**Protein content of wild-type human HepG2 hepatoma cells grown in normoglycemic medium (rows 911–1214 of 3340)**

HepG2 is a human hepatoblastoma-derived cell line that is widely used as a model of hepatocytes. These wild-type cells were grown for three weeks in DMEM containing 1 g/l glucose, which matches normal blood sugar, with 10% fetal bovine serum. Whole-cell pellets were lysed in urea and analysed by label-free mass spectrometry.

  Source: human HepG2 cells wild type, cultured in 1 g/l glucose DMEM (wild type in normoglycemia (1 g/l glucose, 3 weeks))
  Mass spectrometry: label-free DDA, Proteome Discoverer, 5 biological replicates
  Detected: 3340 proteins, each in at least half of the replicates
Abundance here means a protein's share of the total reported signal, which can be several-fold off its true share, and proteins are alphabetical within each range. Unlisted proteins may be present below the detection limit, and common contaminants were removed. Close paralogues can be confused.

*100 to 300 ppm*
  AASS
  ACSF2
  AKR1A1
  AKR1C3
  ARPC4
  CACYBP
  CBS
  CNPY3
  CSNK2A1
  DAZAP1
  DDX1
  EIF1
  EIF6
  FARSA
  FDPS
  FTSJ3
  GLUL
  GPT2
  HSPH1
  KTN1
  LRP1
  MAPK1
  MAST2
  MAVS
  MCCC1
  MIA3
  MRPL21
  MRPL37
  MRPL4
  MRPL43
  NDUFA7
  NDUFS8
  NDUFV1
  NECTIN2
  NOP2
  NUCB2
  PACSIN2
  PDCD6IP
  PDHX
  PES1
  PGAM5
  PMPCB
  PRPF19
  PSMC6
  PSMD1
  PSME1
  PSPC1
  RCC2
  RPL26
  RPRD1B
  RPS15
  RPS24
  RUVBL2
  SARS1
  SF1
  SFN
  SH3GL1
  SPCS3
  SRC
  SSR3
  TCERG1
  TIMM50
  VDAC3
  VTA1
  ZC3H18
  ZCCHC3

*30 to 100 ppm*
  ABCF1
  ACTR1A
  ACTR3
  ACY1
  ADH4
  ADSL
  AFDN
  AKR1C2
  ALDH16A1
  ARPC1B
  ASGR2
  ATL2
  ATP5MF
  ATP6V1G1
  ATXN10
  B2M
  BAG2
  BCAM
  BCKDHA
  BOLA2
  BTF3L4
  CAPZB
  CBR1
  CD2AP
  CDH2
  CDV3
  CEBPZ
  CENPV
  CLINT1
  CLPX
  CNDP2
  CNN3
  COPB1
  COPG2
  CORO1B
  COX20
  CTCF
  CTH
  CXADR
  CYFIP1
  DBNL
  DCXR
  DDX23
  DFFA
  DNAJA3
  DNAJC19
  DNAJC8
  DRG1
  DUSP9
  DYNLRB1
  EBNA1BP2
  EHBP1
  EIF2A
  EIF2S1
  EIF2S2
  EIF3J
  EIF5
  EMC7
  ENPP1
  EPB41
  EPPK1
  ERLIN2
  ETF1
  ETHE1
  EXOSC3
  EXOSC4
  EXOSC6
  FAM162A
  FAM3C
  FAM98B
  FEN1
  FKBP4
  FLOT1
  FTCD
  FXR1
  GCSH
  GFM1
  GK
  GLOD4
  GPD1
  GPHN
  GRPEL1
  GTF2F1
  H1-0
  HAGH
  HDGFL2
  HIBADH
  HIBCH
  HLA-A
  HMOX2
  HNRNPH3
  HNRNPUL2
  HP1BP3
  HRAS
  HSPA4
  HSPB1
  IGSF1
  IK
  IRGQ
  ISOC1
  KGD4
  KPNA2
  KPNA3
  LAMA5
  LAMTOR1
  LARS1
  MAP4K4
  MAPK3
  MCM7
  MLEC
  MORC1
  MRPL11
  MRPL13
  MRPL17
  MRPL23
  MRPL24
  MRPL38
  MRPL39
  MRPL46
  MRPS18B
  MRPS22
  MRPS28
  MRPS34
  MRTO4
  MTREX
  MYO1C
  NADK2
  NCLN
  NDUFAF2
  NDUFV2
  NMT1
  NOL6
  NOL7
  NOP58
  NPM3
  NSDHL
  NUDC
  NUDT9
  NUP210
  NUP35
  OGFR
  PAPSS1
  PCBD1
  PCBP2
  PCCA
  PELP1
  PHF5A
  PIN1
  PITRM1
  PKP2
  PLRG1
  PLS3
  POLRMT
  PPP1R12A
  PRKACA
  PRKAR1A
  PRKCA
  PRPF3
  PRPSAP1
  PSMB1
  PSMB4
  PSMF1
  PTRH2
  PUF60
  PYGL
  RAB5B
  RAB6A
  RALB
  RAP1B
  RARS1
  RBM10
  RBM17
  RBM25
  RBM4
  RCN1
  RHOA
  ROCK2
  RPL18A
  RPL19
  RPL27
  RPL36
  RPN2
  RPS13
  RPS5
  RPS9
  RTN4
  SARDH
  SCRN1
  SDF4
  SDHB
  SEC16A
  SEC23IP
  SERPINA3
  SERPINB1
  SET
  SF3A2
  SH3BGRL3
  SLC16A1
  SLC16A3
  SLTM
  SMC3
  SNX2
  SNX5
  SPR
  SRP68
  SRP9
  SRSF5
  STIM1
  SULT1A4
  SURF4
  SYNGR2
  TBL2
  TES
  TMBIM1
  TMOD3
  TMX2
  TOM1
  TOMM22
  TOMM34
  TSFM
  TXNL1
  UBE2M
  UBQLN1
  UMPS
  UPF1
  UQCRB
  UQCRFS1
  UQCRQ
  USO1
  USP7
  UTP14A
  UTP18
  VAMP8
  YARS2
  YLPM1
  ZC3HAV1
  ZCCHC8
  ZNF622